== A0A480TMT6 – Fibrinogen beta chain, Sus scrofa ==

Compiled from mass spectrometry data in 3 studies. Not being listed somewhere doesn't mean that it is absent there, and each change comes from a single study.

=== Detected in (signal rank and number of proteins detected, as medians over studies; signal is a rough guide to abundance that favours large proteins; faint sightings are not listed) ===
• pituitary gland  #110 of 6400 (1 study)
• oocytes  #680 of 1700 (1 study)

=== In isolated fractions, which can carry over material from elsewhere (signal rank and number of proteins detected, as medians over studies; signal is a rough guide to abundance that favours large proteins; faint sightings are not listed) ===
• seminal plasma, extracellular vesicles  #44 of 1200 (1 study)